Saccharomyces cerevisiae GLO1, Glyoxalase I [P50107]

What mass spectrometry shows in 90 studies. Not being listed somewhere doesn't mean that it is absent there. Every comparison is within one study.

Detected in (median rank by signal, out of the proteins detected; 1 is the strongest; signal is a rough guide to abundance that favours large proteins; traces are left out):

meiotic cells; rank 710 of 2600 (1 study)
colonies; rank 760 of 2500 (1 study)
yeast bread (Triticum aestivum with Saccharomyces cerevisiae); rank 570 of 1400 (1 study)
cultured cells; rank 1000 of 3000 (82 studies, middle half 740 to 1400)

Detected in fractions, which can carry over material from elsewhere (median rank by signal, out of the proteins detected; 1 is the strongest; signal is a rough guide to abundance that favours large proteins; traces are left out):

cultured cells, soluble fraction; rank 810 of 2700 (1 study)

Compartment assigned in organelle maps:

cytosol; yeast cells

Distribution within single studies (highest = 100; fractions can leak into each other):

fractions of cultured cells: 50 kDa filter retentate 100, 30 kDa filter retentate 89, 100 kDa filter retentate 44
fractions of cultured cells: cytosol 100, 3,000 g pellet 37, 1,000 g pellet 35, 24,000 g pellet 34, down to 78,000 g pellet 11

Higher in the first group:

wild-type Saccharomyces cerevisiae cells grown in SCD medium; tunicamycin (4 h) vs untreated: 1.8x (n=4)
wild-type Saccharomyces cerevisiae cells grown in SCD medium; rpn4 deletion vs wild type, both untreated: 2.1x (n=4)
Saccharomyces cerevisiae cells; 42 °C for 60 min vs 25 °C, wild type: 9.9x (n=3)
Saccharomyces cerevisiae cells; 37 °C for 60 min vs 25 °C, wild type: 4.3x (n=3)
Saccharomyces cerevisiae cells; 37 °C for 60 min vs 25 °C, Hsf1-depleted Msn2/4-deleted cells: 20x (n=3)
Saccharomyces cerevisiae cells; Hsf1 depletion with Msn2/Msn4 deletion vs wild type, at 37 °C for 60 min: 2.4x (n=3); this study has 2 more such comparisons
Saccharomyces cerevisiae cells grown on synthetic minimal glucose medium for 24 h; PMR1 deletion vs wild type: 1.5x (n=3)
formaldehyde cross-linked total lysate (low-speed clarified) of Saccharomyces cerevisiae cells expressing Myc-tagged Tpk3; heat stress (39 C) vs unstressed: 2.3x (n=3)
whole-cell homogenate of Saccharomyces cerevisiae (strain SSY122) cells grown in SCD medium; 8 mM DTT (2 h) vs untreated: 3.3x (n=3)
whole-cell homogenate of Saccharomyces cerevisiae (strain SSY122) cells grown in SCD medium; 2 ug/ml tunicamycin (3 h) vs untreated: 1.7x (n=3)
haploid Saccharomyces cerevisiae cells grown in SCD medium; prior heat shock vs no heat shock, 1 h glucose starvation: 2.2x (n=4)
haploid Saccharomyces cerevisiae cells grown in SCD medium; prior heat shock vs no heat shock, 20 h glucose starvation: 1.9x (n=4)
haploid Saccharomyces cerevisiae cells grown in SCD medium; prior heat shock vs no heat shock, 1 h glucose starvation with antimycin A: 2.3x (n=4)
haploid Saccharomyces cerevisiae cells grown in SCD medium; prior heat shock vs no heat shock, 20 h glucose starvation with antimycin A: 1.7x (n=4)

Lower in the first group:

soluble fraction of Saccharomyces cerevisiae cultures; 46 °C for 30 min vs 25 °C: 2.1x (n=3)
Saccharomyces cerevisiae chemostat cultures at dilution rate 0.2 per hour; nitrogen limitation (C/N 30) vs carbon limitation: 1.7x (n=2)
Saccharomyces cerevisiae chemostat cultures at dilution rate 0.2 per hour; nitrogen limitation (C/N 50) vs carbon limitation: 1.5x (n=2)
diploid wine yeast Saccharomyces cerevisiae cultures grown in the glycerol evolution medium (glycerol, phenylalanine, threonine); glycerol-evolved clones vs parental strain, grown in the glycerol evolution medium: 2x (n=3)
Saccharomyces cerevisiae BY4741 cells grown in YPD; 41°C for 4 h vs 25°C, in wild-type: 2.2x (n=3)
Saccharomyces cerevisiae W303-derived yeast cells; pho81 deletion vs wild type, both under phosphate starvation: 2.1x (n=3)
Saccharomyces cerevisiae W303-derived yeast cells; atg13 pho81 double deletion vs wild type, both under phosphate starvation: 2x (n=3)